Guanine nucleotide exchange factor for Rab-3A isoform X1 (rab3il1) in Danio rerio [A0A8M9PH17]

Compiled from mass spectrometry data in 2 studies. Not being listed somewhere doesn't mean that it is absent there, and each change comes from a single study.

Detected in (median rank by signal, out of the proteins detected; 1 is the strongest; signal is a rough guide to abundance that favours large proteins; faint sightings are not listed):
• PAC2 cells [no. 3800 of 6400 (1 study)]
• embryo [no. 4600 of 7700 (1 study)]

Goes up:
• day 28 (late stationary phase) vs day 4 (early exponential phase) — zebrafish PAC2 embryonic cell line cultured cells — 1.5-fold (n=3)